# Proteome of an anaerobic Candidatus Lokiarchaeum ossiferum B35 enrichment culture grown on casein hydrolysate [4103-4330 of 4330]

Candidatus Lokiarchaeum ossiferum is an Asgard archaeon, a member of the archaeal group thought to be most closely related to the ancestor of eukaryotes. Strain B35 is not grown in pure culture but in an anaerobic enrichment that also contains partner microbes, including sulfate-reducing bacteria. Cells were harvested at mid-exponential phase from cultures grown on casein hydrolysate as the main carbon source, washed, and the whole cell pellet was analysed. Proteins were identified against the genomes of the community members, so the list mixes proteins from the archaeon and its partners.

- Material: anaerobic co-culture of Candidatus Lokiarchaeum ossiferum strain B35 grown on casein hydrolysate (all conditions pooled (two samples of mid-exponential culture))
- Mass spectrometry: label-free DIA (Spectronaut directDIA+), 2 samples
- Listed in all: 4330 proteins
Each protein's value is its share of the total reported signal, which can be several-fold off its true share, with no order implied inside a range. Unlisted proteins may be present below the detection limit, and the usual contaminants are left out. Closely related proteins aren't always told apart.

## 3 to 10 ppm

| gene name | name |
| --- | --- |
| DGCBBPAI00046 | Trifunctional NAD biosynthesis/regulator protein NadR |
| DGCBBPAI00278 | Protein-L-isoaspartate O-methyltransferase |
| DGCBBPAI00301 | Tyrosine recombinase XerD |
| DGCBBPAI00523 | N(1)-aminopropylagmatine ureohydrolase |
| DGCBBPAI00542 | hypothetical protein |
| DGCBBPAI01293 | hypothetical protein |
| DGCBBPAI01607 | hypothetical protein |
| DGCBBPAI01815 | hypothetical protein |
| DGCBBPAI01970 | Molybdenum cofactor guanylyltransferase |
| DGCBBPAI01973 | Sodium/pantothenate symporter |
| GNAMCCOK00327 | hypothetical protein |
| GNAMCCOK00490 | hypothetical protein |
| GNAMCCOK00936 | hypothetical protein |
| GNAMCCOK01049 | hypothetical protein |
| GNAMCCOK01276 | hypothetical protein |
| GNAMCCOK01328 | hypothetical protein |
| GNAMCCOK01509 | hypothetical protein |
| GNAMCCOK01733 | hypothetical protein |
| GNAMCCOK02186 | hypothetical protein |
| GNAMCCOK03039 | 3-isopropylmalate/3-methylmalate dehydrogenase |
| GNAMCCOK03301 | hypothetical protein |
| GNAMCCOK03323 | Glyceraldehyde 3-phosphate phosphatase |
| GNAMCCOK03589 | 50S ribosomal protein L14 |
| GNAMCCOK04106 | hypothetical protein |
| GNAMCCOK04259 | hypothetical protein |
| GNAMCCOK04548 | hypothetical protein |
| GNAMCCOK04556 | hypothetical protein |
| GNAMCCOK05061 | D-aminoacyl-tRNA deacylase |
| GNAMCCOK05132 | Glucose import ATP-binding protein GlcV |

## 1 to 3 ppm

| gene | protein |
| --- | --- |
| BGHNGLKD00177 | hypothetical protein |
| BGHNGLKD00776 | hypothetical protein |
| BGHNGLKD01676 | putative ABC transporter ATP-binding protein YknY |
| BGHNGLKD01755 | Transcriptional regulatory protein QseF |
| BGHNGLKD02406 | hypothetical protein |
| BGHNGLKD02479 | Ubiquinone/menaquinone biosynthesis C-methyltransferase UbiE |
| BGHNGLKD02907 | Rubredoxin-2 |
| CGNILGKJ02562 | Ion-translocating oxidoreductase complex subunit B |
| DGCBBPAI00145 | GTP cyclohydrolase 1 type 2 |
| DGCBBPAI00296 | DNA mismatch repair protein MutS |
| DGCBBPAI00300 | A-adding tRNA nucleotidyltransferase |
| DGCBBPAI00325 | Nucleotide-binding protein YvcJ |
| DGCBBPAI00353 | 1,4-dihydroxy-2-naphthoyl-CoA hydrolase |
| DGCBBPAI00482 | putative xanthine dehydrogenase subunit D |
| DGCBBPAI00493 | Multidrug resistance protein MdtB |
| DGCBBPAI00538 | NADH dehydrogenase-like protein YjlD |
| DGCBBPAI00662 | hypothetical protein |
| DGCBBPAI00715 | hypothetical protein |
| DGCBBPAI00844 | hypothetical protein |
| DGCBBPAI00985 | hypothetical protein |
| DGCBBPAI01024 | hypothetical protein |
| DGCBBPAI01273 | hypothetical protein |
| DGCBBPAI01418 | hypothetical protein |
| DGCBBPAI01489 | hypothetical protein |
| DGCBBPAI01520 | hypothetical protein |
| DGCBBPAI01759 | hypothetical protein |
| DGCBBPAI01798 | hypothetical protein |
| DGCBBPAI01865 | Tungstate uptake system ATP-binding protein TupC |
| DGCBBPAI01953 | Chemotaxis protein methyltransferase |
| DGCBBPAI01997 | Photosystem I assembly protein Ycf3 |
| DGCBBPAI02062 | hypothetical protein |
| DGCBBPAI02084 | hypothetical protein |
| DGCBBPAI02100 | Small ribosomal subunit biogenesis GTPase RsgA |
| DGCBBPAI02112 | hypothetical protein |
| DGCBBPAI02120 | tRNA-specific 2-thiouridylase MnmA |
| DGCBBPAI02176 | Bifunctional ligase/repressor BirA |
| DGCBBPAI02179 | hypothetical protein |
| DGCBBPAI02182 | 3-oxoacyl-[acyl-carrier-protein] synthase 2 |
| DGCBBPAI02215 | hypothetical protein |
| DGCBBPAI02445 | hypothetical protein |
| DGCBBPAI02457 | hypothetical protein |
| DGCBBPAI02573 | putative HTH-type transcriptional regulator |
| DGCBBPAI02615 | Dihydrolipoyl dehydrogenase |
| DGCBBPAI02667 | hypothetical protein |
| DGCBBPAI02708 | hypothetical protein |
| DGCBBPAI02881 | hypothetical protein |
| DGCBBPAI02953 | hypothetical protein |
| DGCBBPAI03039 | Flagellar basal-body rod protein FlgG |
| DGCBBPAI03066 | Flagellar hook-basal body complex protein FliE |
| DGCBBPAI03304 | Cytochrome c-type protein TorC |
| DGCBBPAI03310 | hypothetical protein |
| GNAMCCOK00003 | hypothetical protein |
| GNAMCCOK00028 | hypothetical protein |
| GNAMCCOK00068 | hypothetical protein |
| GNAMCCOK00104 | Cysteine desulfurase IscS 2 |
| GNAMCCOK00108 | Phosphoglycolate phosphatase |
| GNAMCCOK00173 | hypothetical protein |
| GNAMCCOK00176 | hypothetical protein |
| GNAMCCOK00349 | hypothetical protein |
| GNAMCCOK00532 | hypothetical protein |
| GNAMCCOK00558 | hypothetical protein |
| GNAMCCOK00559 | UDP-4-amino-4-deoxy-L-arabinose--oxoglutarate aminotransferase |
| GNAMCCOK00594 | hypothetical protein |
| GNAMCCOK00632 | hypothetical protein |
| GNAMCCOK00666 | hypothetical protein |
| GNAMCCOK00712 | hypothetical protein |
| GNAMCCOK00801 | hypothetical protein |
| GNAMCCOK00846 | hypothetical protein |
| GNAMCCOK00869 | hypothetical protein |
| GNAMCCOK01008 | hypothetical protein |
| GNAMCCOK01060 | 3',5'-cyclic adenosine monophosphate phosphodiesterase CpdA |
| GNAMCCOK01078 | hypothetical protein |
| GNAMCCOK01081 | hypothetical protein |
| GNAMCCOK01129 | Leucine--tRNA ligase |
| GNAMCCOK01150 | hypothetical protein |
| GNAMCCOK01157 | hypothetical protein |
| GNAMCCOK01209 | Hydroxyacylglutathione hydrolase |
| GNAMCCOK01239 | hypothetical protein |
| GNAMCCOK01270 | hypothetical protein |
| GNAMCCOK01312 | putative bifunctional tRNA threonylcarbamoyladenosine biosynthesis protein |
| GNAMCCOK01440 | hypothetical protein |
| GNAMCCOK01526 | hypothetical protein |
| GNAMCCOK01551 | hypothetical protein |
| GNAMCCOK01647 | hypothetical protein |
| GNAMCCOK01701 | butyrate:acetyl-CoA coenzyme A-transferase |
| GNAMCCOK01715 | hypothetical protein |
| GNAMCCOK01728 | hypothetical protein |
| GNAMCCOK01764 | Vitamin B12 import ATP-binding protein BtuD |
| GNAMCCOK01768 | hypothetical protein |
| GNAMCCOK01782 | hypothetical protein |
| GNAMCCOK01825 | hypothetical protein |
| GNAMCCOK01912 | hypothetical protein |
| GNAMCCOK01979 | hypothetical protein |
| GNAMCCOK02009 | hypothetical protein |
| GNAMCCOK02054 | hypothetical protein |
| GNAMCCOK02102 | hypothetical protein |
| GNAMCCOK02126 | 3-phosphoshikimate 1-carboxyvinyltransferase |
| GNAMCCOK02158 | putative tRNA pseudouridine synthase B |
| GNAMCCOK02178 | hypothetical protein |
| GNAMCCOK02284 | Uroporphyrinogen decarboxylase |
| GNAMCCOK02295 | hypothetical protein |
| GNAMCCOK02354 | hypothetical protein |
| GNAMCCOK02358 | hypothetical protein |
| GNAMCCOK02557 | hypothetical protein |
| GNAMCCOK02561 | hypothetical protein |
| GNAMCCOK02580 | hypothetical protein |
| GNAMCCOK02666 | hypothetical protein |
| GNAMCCOK02674 | 2-dehydropantoate 2-reductase |
| GNAMCCOK02704 | hypothetical protein |
| GNAMCCOK02715 | hypothetical protein |
| GNAMCCOK02821 | hypothetical protein |
| GNAMCCOK02856 | RNA-binding protein |
| GNAMCCOK02874 | hypothetical protein |
| GNAMCCOK02895 | hypothetical protein |
| GNAMCCOK02899 | hypothetical protein |
| GNAMCCOK02941 | hypothetical protein |
| GNAMCCOK02974 | Sensor histidine kinase RcsC |
| GNAMCCOK02986 | hypothetical protein |
| GNAMCCOK02987 | hypothetical protein |
| GNAMCCOK03002 | hypothetical protein |
| GNAMCCOK03012 | Adaptive-response sensory-kinase SasA |
| GNAMCCOK03082 | hypothetical protein |
| GNAMCCOK03089 | hypothetical protein |
| GNAMCCOK03120 | Histidine biosynthesis bifunctional protein HisIE |
| GNAMCCOK03164 | hypothetical protein |
| GNAMCCOK03213 | hypothetical protein |
| GNAMCCOK03270 | hypothetical protein |
| GNAMCCOK03333 | hypothetical protein |
| GNAMCCOK03364 | hypothetical protein |
| GNAMCCOK03425 | Photosystem I assembly protein Ycf3 |
| GNAMCCOK03656 | Sensor histidine kinase RcsC |
| GNAMCCOK03667 | hypothetical protein |
| GNAMCCOK03744 | hypothetical protein |
| GNAMCCOK03799 | phosphatase YcdX |
| GNAMCCOK03835 | hypothetical protein |
| GNAMCCOK03859 | phosphoglycerate mutase GpmB |
| GNAMCCOK03872 | Trans-aconitate 2-methyltransferase |
| GNAMCCOK03877 | hypothetical protein |
| GNAMCCOK03885 | Sensor histidine kinase RcsC |
| GNAMCCOK03916 | hypothetical protein |
| GNAMCCOK03936 | hypothetical protein |
| GNAMCCOK03951 | hypothetical protein |
| GNAMCCOK03969 | hypothetical protein |
| GNAMCCOK04042 | hypothetical protein |
| GNAMCCOK04118 | hypothetical protein |
| GNAMCCOK04186 | Ribokinase |
| GNAMCCOK04201 | hypothetical protein |
| GNAMCCOK04265 | Thiamine-monophosphate kinase |
| GNAMCCOK04270 | hypothetical protein |
| GNAMCCOK04295 | D-inositol-3-phosphate glycosyltransferase |
| GNAMCCOK04297 | hypothetical protein |
| GNAMCCOK04307 | hypothetical protein |
| GNAMCCOK04380 | hypothetical protein |
| GNAMCCOK04401 | hypothetical protein |
| GNAMCCOK04428 | hypothetical protein |
| GNAMCCOK04442 | ATP-dependent zinc metalloprotease FtsH |
| GNAMCCOK04462 | hypothetical protein |
| GNAMCCOK04503 | hypothetical protein |
| GNAMCCOK04633 | hypothetical protein |
| GNAMCCOK04675 | hypothetical protein |
| GNAMCCOK04689 | hypothetical protein |
| GNAMCCOK04705 | TATA-box-binding protein |
| GNAMCCOK04736 | hypothetical protein |
| GNAMCCOK04756 | hypothetical protein |
| GNAMCCOK04779 | hypothetical protein |
| GNAMCCOK04935 | hypothetical protein |
| GNAMCCOK04957 | Photosystem I assembly protein Ycf3 |
| GNAMCCOK04978 | Bacteriohemerythrin |
| GNAMCCOK05018 | hypothetical protein |
| GNAMCCOK05021 | hypothetical protein |
| GNAMCCOK05031 | hypothetical protein |
| GNAMCCOK05037 | Alanine racemase |
| GNAMCCOK05041 | hypothetical protein |
| GNAMCCOK05080 | hypothetical protein |
| GNAMCCOK05104 | hypothetical protein |
| GNAMCCOK05155 | hypothetical protein |

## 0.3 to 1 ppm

| gene | description |
| --- | --- |
| BGHNGLKD02815 | Flagellar basal body rod protein FlgB |
| DGCBBPAI00019 | Transcriptional regulatory protein CpxR |
| DGCBBPAI01210 | hypothetical protein |
| DGCBBPAI01469 | hypothetical protein |
| DGCBBPAI01579 | Cell division protein FtsQ |
| DGCBBPAI01595 | putative ABC transporter ATP-binding protein YknY |
| DGCBBPAI02435 | 4-hydroxyphenylacetate decarboxylase activating enzyme |
| DGCBBPAI02549 | hypothetical protein |
| GNAMCCOK00084 | Ion-translocating oxidoreductase complex subunit B |
| GNAMCCOK00347 | hypothetical protein |
| GNAMCCOK01061 | hypothetical protein |
| GNAMCCOK01266 | hypothetical protein |
| GNAMCCOK01419 | hypothetical protein |
| GNAMCCOK01605 | putative HTH-type transcriptional regulator |
| GNAMCCOK01819 | hypothetical protein |
| GNAMCCOK02080 | hypothetical protein |
| GNAMCCOK02173 | hypothetical protein |
| GNAMCCOK02174 | hypothetical protein |
| GNAMCCOK03961 | hypothetical protein |
| GNAMCCOK04092 | hypothetical protein |
| GNAMCCOK04590 | 30S ribosomal protein S11 |

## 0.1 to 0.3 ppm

| gene name | protein name |
| --- | --- |
| GNAMCCOK01724 | hypothetical protein |
| GNAMCCOK02873 | hypothetical protein |